Title: PA4618 XdhC family protein in Pseudomonas aeruginosa

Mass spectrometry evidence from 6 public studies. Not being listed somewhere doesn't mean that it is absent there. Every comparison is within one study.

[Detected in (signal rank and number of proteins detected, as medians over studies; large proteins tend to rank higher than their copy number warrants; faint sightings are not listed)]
- cultured cells (Pseudomonas aeruginosa with Pseudomonas phage WCHPA-P1) — #1100 of 3400 (1 study)
- cultured cells (Pseudomonas aeruginosa with Pseudomonas phage phiKZ) — #1700 of 3000 (2 studies, 1100 to 2300)
- cultured cells — #2000 of 3100 (4 studies, 1300 to 2200)

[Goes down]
- hydrogen peroxide (2 h) vs untreated 2 h control — Pseudomonas aeruginosa clinical isolate LESB58 grown in cation-adjusted Mueller-Hinton broth — 1.8-fold (n=4)